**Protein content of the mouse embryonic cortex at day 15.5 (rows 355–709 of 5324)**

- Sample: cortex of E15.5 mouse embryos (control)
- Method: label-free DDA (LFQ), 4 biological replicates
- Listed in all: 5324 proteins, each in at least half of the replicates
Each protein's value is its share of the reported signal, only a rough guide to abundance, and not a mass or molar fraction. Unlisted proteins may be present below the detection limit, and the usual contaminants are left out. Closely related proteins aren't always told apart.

{"Symbol": "Rplp0", "Share (%)": 0.053}
{"Symbol": "Ssb", "Share (%)": 0.053}
{"Symbol": "Ganab", "Share (%)": 0.053}
{"Symbol": "Anp32b", "Share (%)": 0.053}
{"Symbol": "Atic", "Share (%)": 0.053}
{"Symbol": "Rps9", "Share (%)": 0.053}
{"Symbol": "Prdx5", "Share (%)": 0.053}
{"Symbol": "Rpl17", "Share (%)": 0.052}
{"Symbol": "Msn", "Share (%)": 0.052}
{"Symbol": "Reps1", "Share (%)": 0.052}
{"Symbol": "Gng2", "Share (%)": 0.051}
{"Symbol": "Hnrnpl", "Share (%)": 0.051}
{"Symbol": "Snd1", "Share (%)": 0.051}
{"Symbol": "Rpl34", "Share (%)": 0.051}
{"Symbol": "Nudt21", "Share (%)": 0.051}
{"Symbol": "Atp5pb", "Share (%)": 0.05}
{"Symbol": "Hnrnpll", "Share (%)": 0.05}
{"Symbol": "Rps16", "Share (%)": 0.05}
{"Symbol": "Crip2", "Share (%)": 0.05}
{"Symbol": "Tf", "Share (%)": 0.05}
{"Symbol": "Gpm6a", "Share (%)": 0.05}
{"Symbol": "Ddx5", "Share (%)": 0.049}
{"Symbol": "Psmc6", "Share (%)": 0.049}
{"Symbol": "Psmd2", "Share (%)": 0.049}
{"Symbol": "Ppp1ca", "Share (%)": 0.049}
{"Symbol": "Tubb4a", "Share (%)": 0.049}
{"Symbol": "Qars1", "Share (%)": 0.049}
{"Symbol": "Psma6", "Share (%)": 0.049}
{"Symbol": "Atp5if1", "Share (%)": 0.049}
{"Symbol": "Psma5", "Share (%)": 0.049}
{"Symbol": "Ddx17", "Share (%)": 0.049}
{"Symbol": "Psat1", "Share (%)": 0.049}
{"Symbol": "Nutf2", "Share (%)": 0.049}
{"Symbol": "Rps27a/Ubb/Ubc", "Share (%)": 0.049}
{"Symbol": "Tufm", "Share (%)": 0.049}
{"Symbol": "Fbl", "Share (%)": 0.049}
{"Symbol": "Rps27", "Share (%)": 0.049}
{"Symbol": "Aprt", "Share (%)": 0.049}
{"Symbol": "Cox5b", "Share (%)": 0.048}
{"Symbol": "Rpl31", "Share (%)": 0.048}
{"Symbol": "Arpc2", "Share (%)": 0.048}
{"Symbol": "Psmb1", "Share (%)": 0.048}
{"Symbol": "Rpl27", "Share (%)": 0.048}
{"Symbol": "Nudc", "Share (%)": 0.048}
{"Symbol": "Eloc", "Share (%)": 0.047}
{"Symbol": "Uqcrc1", "Share (%)": 0.047}
{"Symbol": "Fubp1", "Share (%)": 0.047}
{"Symbol": "Cops2", "Share (%)": 0.047}
{"Symbol": "Mpst", "Share (%)": 0.047}
{"Symbol": "Psmc3", "Share (%)": 0.047}
{"Symbol": "Vamp2", "Share (%)": 0.047}
{"Symbol": "Mcm3", "Share (%)": 0.046}
{"Symbol": "Arpc4", "Share (%)": 0.046}
{"Symbol": "Idh3a", "Share (%)": 0.046}
{"Symbol": "Rpl19", "Share (%)": 0.046}
{"Symbol": "Rpl9", "Share (%)": 0.046}
{"Symbol": "Fkbp3", "Share (%)": 0.046}
{"Symbol": "Ddb1", "Share (%)": 0.045}
{"Symbol": "Wdr77", "Share (%)": 0.045}
{"Symbol": "Cox4i1", "Share (%)": 0.045}
{"Symbol": "Kpna4", "Share (%)": 0.045}
{"Symbol": "Dync1i2", "Share (%)": 0.045}
{"Symbol": "Dync1li1", "Share (%)": 0.045}
{"Symbol": "Eif3g", "Share (%)": 0.045}
{"Symbol": "Lrrc59", "Share (%)": 0.045}
{"Symbol": "Tuba1b", "Share (%)": 0.045}
{"Symbol": "Psmd11", "Share (%)": 0.045}
{"Symbol": "Cntn2", "Share (%)": 0.045}
{"Symbol": "Dctn2", "Share (%)": 0.045}
{"Symbol": "Phb2", "Share (%)": 0.045}
{"Symbol": "Psmc2", "Share (%)": 0.044}
{"Symbol": "Cyc1", "Share (%)": 0.044}
{"Symbol": "Hdac2", "Share (%)": 0.044}
{"Symbol": "Septin11", "Share (%)": 0.044}
{"Symbol": "Cxadr", "Share (%)": 0.044}
{"Symbol": "Farsa", "Share (%)": 0.044}
{"Symbol": "Rpl26", "Share (%)": 0.044}
{"Symbol": "Usp48", "Share (%)": 0.044}
{"Symbol": "Arl3", "Share (%)": 0.044}
{"Symbol": "Eif2s3x", "Share (%)": 0.044}
{"Symbol": "Rpl24", "Share (%)": 0.043}
{"Symbol": "Map1lc3b", "Share (%)": 0.043}
{"Symbol": "Scrn1", "Share (%)": 0.043}
{"Symbol": "Ctbp1", "Share (%)": 0.043}
{"Symbol": "Cbx3", "Share (%)": 0.043}
{"Symbol": "Ap1b1", "Share (%)": 0.043}
{"Symbol": "Rnf214", "Share (%)": 0.043}
{"Symbol": "Msi1", "Share (%)": 0.043}
{"Symbol": "Hbz", "Share (%)": 0.043}
{"Symbol": "Tubb2a", "Share (%)": 0.043}
{"Symbol": "Rpl37", "Share (%)": 0.043}
{"Symbol": "Hyou1", "Share (%)": 0.043}
{"Symbol": "Srsf7", "Share (%)": 0.043}
{"Symbol": "Npepps", "Share (%)": 0.043}
{"Symbol": "Sar1a", "Share (%)": 0.043}
{"Symbol": "Obscn", "Share (%)": 0.042}
{"Symbol": "Nova2", "Share (%)": 0.042}
{"Symbol": "Rpl13", "Share (%)": 0.042}
{"Symbol": "Rab11b", "Share (%)": 0.042}
{"Symbol": "Gars1", "Share (%)": 0.042}
{"Symbol": "Hspa9", "Share (%)": 0.042}
{"Symbol": "Pdia4", "Share (%)": 0.042}
{"Symbol": "Pfn2", "Share (%)": 0.042}
{"Symbol": "Bub3", "Share (%)": 0.042}
{"Symbol": "Huwe1", "Share (%)": 0.042}
{"Symbol": "Atp6v1a", "Share (%)": 0.042}
{"Symbol": "Dnaja1", "Share (%)": 0.042}
{"Symbol": "Ezr", "Share (%)": 0.041}
{"Symbol": "Copa", "Share (%)": 0.041}
{"Symbol": "Kpna3", "Share (%)": 0.041}
{"Symbol": "Rpl35", "Share (%)": 0.041}
{"Symbol": "Eif3a", "Share (%)": 0.041}
{"Symbol": "Rpl30", "Share (%)": 0.041}
{"Symbol": "Sae1", "Share (%)": 0.041}
{"Symbol": "Pcmt1", "Share (%)": 0.041}
{"Symbol": "Cmpk1", "Share (%)": 0.041}
{"Symbol": "Dhx9", "Share (%)": 0.041}
{"Symbol": "Vbp1", "Share (%)": 0.041}
{"Symbol": "Mapre1", "Share (%)": 0.041}
{"Symbol": "Vars1", "Share (%)": 0.041}
{"Symbol": "Sec23ip", "Share (%)": 0.041}
{"Symbol": "Pin1", "Share (%)": 0.041}
{"Symbol": "Bzw1", "Share (%)": 0.041}
{"Symbol": "Rab14", "Share (%)": 0.041}
{"Symbol": "Casp3", "Share (%)": 0.04}
{"Symbol": "H1-1", "Share (%)": 0.04}
{"Symbol": "Rpl13a", "Share (%)": 0.04}
{"Symbol": "Rps14", "Share (%)": 0.04}
{"Symbol": "Prps1", "Share (%)": 0.04}
{"Symbol": "Atp5po", "Share (%)": 0.04}
{"Symbol": "Dclk1", "Share (%)": 0.04}
{"Symbol": "RTRAF", "Share (%)": 0.04}
{"Symbol": "Cfl2", "Share (%)": 0.04}
{"Symbol": "Rps15a", "Share (%)": 0.04}
{"Symbol": "Pdap1", "Share (%)": 0.04}
{"Symbol": "Kif5c", "Share (%)": 0.039}
{"Symbol": "Rpl18a", "Share (%)": 0.039}
{"Symbol": "Nedd4l", "Share (%)": 0.039}
{"Symbol": "Tpd52l2", "Share (%)": 0.039}
{"Symbol": "Septin7", "Share (%)": 0.039}
{"Symbol": "Atp5mj", "Share (%)": 0.039}
{"Symbol": "Tagln3", "Share (%)": 0.039}
{"Symbol": "Pa2g4", "Share (%)": 0.039}
{"Symbol": "Ndufa4", "Share (%)": 0.039}
{"Symbol": "Fkbp4", "Share (%)": 0.038}
{"Symbol": "Eif4b", "Share (%)": 0.038}
{"Symbol": "Eif4e", "Share (%)": 0.038}
{"Symbol": "C1qbp", "Share (%)": 0.038}
{"Symbol": "Fh", "Share (%)": 0.038}
{"Symbol": "Matr3", "Share (%)": 0.038}
{"Symbol": "Gatd3", "Share (%)": 0.038}
{"Symbol": "Ctnna2", "Share (%)": 0.038}
{"Symbol": "Rpl28", "Share (%)": 0.038}
{"Symbol": "H1-0", "Share (%)": 0.038}
{"Symbol": "Ccar2", "Share (%)": 0.038}
{"Symbol": "Psmd4", "Share (%)": 0.038}
{"Symbol": "Psmd6", "Share (%)": 0.038}
{"Symbol": "Ap2a2", "Share (%)": 0.038}
{"Symbol": "H3-3a/H3-5", "Share (%)": 0.038}
{"Symbol": "Igf2bp3", "Share (%)": 0.038}
{"Symbol": "Gcn1", "Share (%)": 0.037}
{"Symbol": "Nsg2", "Share (%)": 0.037}
{"Symbol": "Ppp2ca", "Share (%)": 0.037}
{"Symbol": "Blmh", "Share (%)": 0.037}
{"Symbol": "Pfas", "Share (%)": 0.037}
{"Symbol": "Rlbp1", "Share (%)": 0.037}
{"Symbol": "Ptbp1", "Share (%)": 0.037}
{"Symbol": "Kars1", "Share (%)": 0.037}
{"Symbol": "Rcc2", "Share (%)": 0.037}
{"Symbol": "Stxbp1", "Share (%)": 0.036}
{"Symbol": "Tln1", "Share (%)": 0.036}
{"Symbol": "Fen1", "Share (%)": 0.036}
{"Symbol": "Hcfc1", "Share (%)": 0.036}
{"Symbol": "Ppp1r7", "Share (%)": 0.036}
{"Symbol": "Aimp2", "Share (%)": 0.036}
{"Symbol": "Psmd3", "Share (%)": 0.036}
{"Symbol": "Cox6c", "Share (%)": 0.036}
{"Symbol": "Prpf31", "Share (%)": 0.036}
{"Symbol": "Psma4", "Share (%)": 0.036}
{"Symbol": "Kras", "Share (%)": 0.036}
{"Symbol": "Gnaq", "Share (%)": 0.036}
{"Symbol": "Csnk2a1", "Share (%)": 0.036}
{"Symbol": "Gnb2", "Share (%)": 0.036}
{"Symbol": "Capza1", "Share (%)": 0.036}
{"Symbol": "Gspt1", "Share (%)": 0.036}
{"Symbol": "Rtcb", "Share (%)": 0.035}
{"Symbol": "Coro1c", "Share (%)": 0.035}
{"Symbol": "Psmb4", "Share (%)": 0.035}
{"Symbol": "Dynlrb1", "Share (%)": 0.035}
{"Symbol": "Parp1", "Share (%)": 0.035}
{"Symbol": "Glrx5", "Share (%)": 0.035}
{"Symbol": "Ptrh2", "Share (%)": 0.035}
{"Symbol": "Idi1", "Share (%)": 0.035}
{"Symbol": "G3bp2", "Share (%)": 0.035}
{"Symbol": "Rpl37a", "Share (%)": 0.035}
{"Symbol": "H2az2/H2az1", "Share (%)": 0.035}
{"Symbol": "Csde1", "Share (%)": 0.035}
{"Symbol": "Atp5f1c", "Share (%)": 0.035}
{"Symbol": "Atxn10", "Share (%)": 0.035}
{"Symbol": "Cad", "Share (%)": 0.034}
{"Symbol": "Ube2i", "Share (%)": 0.034}
{"Symbol": "Rack1", "Share (%)": 0.034}
{"Symbol": "Myef2", "Share (%)": 0.034}
{"Symbol": "Cycs", "Share (%)": 0.034}
{"Symbol": "Manf", "Share (%)": 0.034}
{"Symbol": "Ddx6", "Share (%)": 0.034}
{"Symbol": "Snrpd3", "Share (%)": 0.034}
{"Symbol": "Tbca", "Share (%)": 0.034}
{"Symbol": "Elp1", "Share (%)": 0.034}
{"Symbol": "Got1", "Share (%)": 0.034}
{"Symbol": "Pmpca", "Share (%)": 0.034}
{"Symbol": "Eif2s1", "Share (%)": 0.033}
{"Symbol": "Ppib", "Share (%)": 0.033}
{"Symbol": "Bax", "Share (%)": 0.033}
{"Symbol": "Eif4a2", "Share (%)": 0.033}
{"Symbol": "Uqcrfs1", "Share (%)": 0.033}
{"Symbol": "Cdv3", "Share (%)": 0.033}
{"Symbol": "Setdb1", "Share (%)": 0.033}
{"Symbol": "Api5", "Share (%)": 0.033}
{"Symbol": "Rdx", "Share (%)": 0.033}
{"Symbol": "Mcm5", "Share (%)": 0.033}
{"Symbol": "Psmd14", "Share (%)": 0.033}
{"Symbol": "Rpl21", "Share (%)": 0.033}
{"Symbol": "Esd", "Share (%)": 0.033}
{"Symbol": "Ahsa1", "Share (%)": 0.033}
{"Symbol": "Psmc5", "Share (%)": 0.032}
{"Symbol": "Mcm2", "Share (%)": 0.032}
{"Symbol": "Sub1", "Share (%)": 0.032}
{"Symbol": "Ina", "Share (%)": 0.032}
{"Symbol": "Sf3b3", "Share (%)": 0.032}
{"Symbol": "Rps28", "Share (%)": 0.032}
{"Symbol": "Tpm4", "Share (%)": 0.032}
{"Symbol": "Clic4", "Share (%)": 0.032}
{"Symbol": "Sars1", "Share (%)": 0.032}
{"Symbol": "Mrpl12", "Share (%)": 0.032}
{"Symbol": "Elob", "Share (%)": 0.032}
{"Symbol": "Myh9", "Share (%)": 0.032}
{"Symbol": "Lrch4", "Share (%)": 0.032}
{"Symbol": "Cstb", "Share (%)": 0.032}
{"Symbol": "Rps15", "Share (%)": 0.032}
{"Symbol": "Bzw2", "Share (%)": 0.032}
{"Symbol": "Stoml2", "Share (%)": 0.032}
{"Symbol": "Sarnp", "Share (%)": 0.031}
{"Symbol": "Rangap1", "Share (%)": 0.031}
{"Symbol": "Rhoa", "Share (%)": 0.031}
{"Symbol": "Hars1", "Share (%)": 0.031}
{"Symbol": "Trio", "Share (%)": 0.031}
{"Symbol": "Psmb5", "Share (%)": 0.031}
{"Symbol": "Lrrc40", "Share (%)": 0.031}
{"Symbol": "Wars1", "Share (%)": 0.031}
{"Symbol": "Eif1ax", "Share (%)": 0.031}
{"Symbol": "Fhl1", "Share (%)": 0.031}
{"Symbol": "Eif3h", "Share (%)": 0.031}
{"Symbol": "Rpa3", "Share (%)": 0.031}
{"Symbol": "Pgd", "Share (%)": 0.031}
{"Symbol": "Pfdn6", "Share (%)": 0.031}
{"Symbol": "Rpn2", "Share (%)": 0.031}
{"Symbol": "Nsfl1c", "Share (%)": 0.031}
{"Symbol": "Efnb1", "Share (%)": 0.031}
{"Symbol": "Nmral1", "Share (%)": 0.031}
{"Symbol": "Sgta", "Share (%)": 0.03}
{"Symbol": "Fau", "Share (%)": 0.03}
{"Symbol": "Myl12b", "Share (%)": 0.03}
{"Symbol": "Xpo1", "Share (%)": 0.03}
{"Symbol": "Eif3c", "Share (%)": 0.03}
{"Symbol": "Rpl23", "Share (%)": 0.03}
{"Symbol": "Hp1bp3", "Share (%)": 0.03}
{"Symbol": "Ipo9", "Share (%)": 0.03}
{"Symbol": "Map4", "Share (%)": 0.03}
{"Symbol": "Ap2a1", "Share (%)": 0.03}
{"Symbol": "Cse1l", "Share (%)": 0.03}
{"Symbol": "Sumo2", "Share (%)": 0.03}
{"Symbol": "Atp5me", "Share (%)": 0.03}
{"Symbol": "Glo1", "Share (%)": 0.03}
{"Symbol": "Pafah1b1", "Share (%)": 0.03}
{"Symbol": "Znrf1", "Share (%)": 0.03}
{"Symbol": "Cstf2", "Share (%)": 0.03}
{"Symbol": "Dcakd", "Share (%)": 0.03}
{"Symbol": "Ntrk3", "Share (%)": 0.03}
{"Symbol": "Sephs1", "Share (%)": 0.029}
{"Symbol": "Cdh13", "Share (%)": 0.029}
{"Symbol": "Actl6a", "Share (%)": 0.029}
{"Symbol": "Mcm7", "Share (%)": 0.029}
{"Symbol": "Rpl22l1", "Share (%)": 0.029}
{"Symbol": "Ptn", "Share (%)": 0.029}
{"Symbol": "Eif3l", "Share (%)": 0.029}
{"Symbol": "Ruvbl1", "Share (%)": 0.029}
{"Symbol": "Aco1", "Share (%)": 0.029}
{"Symbol": "Ddost", "Share (%)": 0.029}
{"Symbol": "Txn2", "Share (%)": 0.029}
{"Symbol": "Rars1", "Share (%)": 0.029}
{"Symbol": "Luc7l2", "Share (%)": 0.029}
{"Symbol": "Ptpa", "Share (%)": 0.029}
{"Symbol": "Dld", "Share (%)": 0.029}
{"Symbol": "Rrm1", "Share (%)": 0.029}
{"Symbol": "Tln2", "Share (%)": 0.029}
{"Symbol": "Dnpep", "Share (%)": 0.029}
{"Symbol": "Uggt1", "Share (%)": 0.029}
{"Symbol": "Tmed10", "Share (%)": 0.029}
{"Symbol": "Psmc1", "Share (%)": 0.029}
{"Symbol": "Bdh1", "Share (%)": 0.029}
{"Symbol": "Sucla2", "Share (%)": 0.029}
{"Symbol": "Nfib", "Share (%)": 0.029}
{"Symbol": "Prkar2b", "Share (%)": 0.029}
{"Symbol": "Eif3k", "Share (%)": 0.029}
{"Symbol": "Zscan21", "Share (%)": 0.029}
{"Symbol": "G6pdx", "Share (%)": 0.029}
{"Symbol": "Polr2h", "Share (%)": 0.029}
{"Symbol": "Eif3f", "Share (%)": 0.029}
{"Symbol": "Hsph1", "Share (%)": 0.028}
{"Symbol": "Rpl36", "Share (%)": 0.028}
{"Symbol": "Puf60", "Share (%)": 0.028}
{"Symbol": "Ahcy", "Share (%)": 0.028}
{"Symbol": "Gnao1", "Share (%)": 0.028}
{"Symbol": "Cops3", "Share (%)": 0.028}
{"Symbol": "Gnas", "Share (%)": 0.028}
{"Symbol": "Glod4", "Share (%)": 0.028}
{"Symbol": "Rpl35a", "Share (%)": 0.028}
{"Symbol": "Snap47", "Share (%)": 0.028}
{"Symbol": "Atp6v1h", "Share (%)": 0.028}
{"Symbol": "Fis1", "Share (%)": 0.028}
{"Symbol": "Lamtor3", "Share (%)": 0.028}
{"Symbol": "Sf1", "Share (%)": 0.028}
{"Symbol": "Gng5", "Share (%)": 0.028}
{"Symbol": "Ak1", "Share (%)": 0.028}
{"Symbol": "Rab1b", "Share (%)": 0.028}
{"Symbol": "Dpy30", "Share (%)": 0.028}
{"Symbol": "Rap1b", "Share (%)": 0.028}
{"Symbol": "Cttn", "Share (%)": 0.028}
{"Symbol": "Psmd1", "Share (%)": 0.028}
{"Symbol": "Nfia", "Share (%)": 0.027}
{"Symbol": "Prr36", "Share (%)": 0.027}
{"Symbol": "Znf207", "Share (%)": 0.027}
{"Symbol": "Copg1", "Share (%)": 0.027}
{"Symbol": "Rap1gds1", "Share (%)": 0.027}
{"Symbol": "Atp5pf", "Share (%)": 0.027}
{"Symbol": "Ubxn1", "Share (%)": 0.027}
{"Symbol": "Sec61a1", "Share (%)": 0.027}
{"Symbol": "H1f10", "Share (%)": 0.027}
{"Symbol": "Lrp1", "Share (%)": 0.027}
{"Symbol": "Hsd17b4", "Share (%)": 0.027}
{"Symbol": "Tpr", "Share (%)": 0.027}
{"Symbol": "Atp6v1b2", "Share (%)": 0.027}
{"Symbol": "Farp1", "Share (%)": 0.027}
{"Symbol": "Lsm5", "Share (%)": 0.027}
{"Symbol": "Ehd1", "Share (%)": 0.027}
{"Symbol": "Atp1a1", "Share (%)": 0.027}
{"Symbol": "Rpn1", "Share (%)": 0.027}
{"Symbol": "Eif3i", "Share (%)": 0.027}
{"Symbol": "Uchl3", "Share (%)": 0.027}
{"Symbol": "Rpap1", "Share (%)": 0.027}
{"Symbol": "RO60", "Share (%)": 0.026}
{"Symbol": "Sh3bgrl3", "Share (%)": 0.026}
{"Symbol": "Celf2", "Share (%)": 0.026}
{"Symbol": "Vdac2", "Share (%)": 0.026}